# MED1 (Mediator of RNA polymerase II transcription subunit 1), Candida albicans [Q5AHH0]

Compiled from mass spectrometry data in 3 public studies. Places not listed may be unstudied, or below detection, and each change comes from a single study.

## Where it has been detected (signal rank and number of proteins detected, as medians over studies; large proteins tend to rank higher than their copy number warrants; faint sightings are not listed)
* cultured cells [no. 1900 of 3800 (2 studies)]
* bone marrow-derived macrophages (Mus musculus with Candida albicans) [no. 6500 of 9300 (1 study)]

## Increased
* Spider medium vs YNB minimal medium, in Candida albicans SC5314 cells: 1.7x (n=4)